## Putative ribose-phosphate pyrophosphokinase (SCO0782) in Streptomyces coelicolor [Q9EWS0]

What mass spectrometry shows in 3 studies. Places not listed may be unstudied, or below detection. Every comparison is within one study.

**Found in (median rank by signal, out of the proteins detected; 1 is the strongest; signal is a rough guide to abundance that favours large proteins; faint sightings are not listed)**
* cultured cells; rank 920 of 1900 (3 studies, 710 to 1100)

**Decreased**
* strain 2H1I vs wild type [Streptomyces coelicolor colonies grown on SFM agar]: 1.7x (n=3)
* strain 9H1A vs wild type [Streptomyces coelicolor colonies grown on SFM agar]: 1.7x (n=3)